== topA – DNA topoisomerase 1, Mycobacterium tuberculosis ==

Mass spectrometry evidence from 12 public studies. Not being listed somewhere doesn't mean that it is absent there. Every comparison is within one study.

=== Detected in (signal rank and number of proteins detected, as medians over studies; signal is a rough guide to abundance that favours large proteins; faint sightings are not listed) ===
- cultured cells — #340 of 2100 (10 studies, middle half 170 to 470)

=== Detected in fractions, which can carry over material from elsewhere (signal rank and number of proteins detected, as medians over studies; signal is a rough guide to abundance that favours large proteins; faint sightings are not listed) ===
- cultured cells, inner membrane domain — #55 of 570 (1 study)

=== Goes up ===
- zinc-limited vs zinc-replete medium [Mycobacterium tuberculosis H37Rv cultures in Sauton's medium]: 11-fold (n=3)